# EXOC7, Exocyst complex component 7, Cavia porcellus

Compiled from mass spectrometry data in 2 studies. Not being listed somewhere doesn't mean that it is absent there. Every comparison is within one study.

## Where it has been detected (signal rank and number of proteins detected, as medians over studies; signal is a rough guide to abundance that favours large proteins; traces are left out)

- choroid; rank 1200 of 6700 (1 study)
- sclera; rank 1500 of 6100 (1 study)
- retina; rank 2500 of 6600 (1 study)

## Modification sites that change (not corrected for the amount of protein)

- S250 phosphorylation (XP_003461480.1): aortic constriction plus isoproterenol heart failure vs sham control [left ventricle free wall of guinea pig hearts]: 1.7× lower (n=4)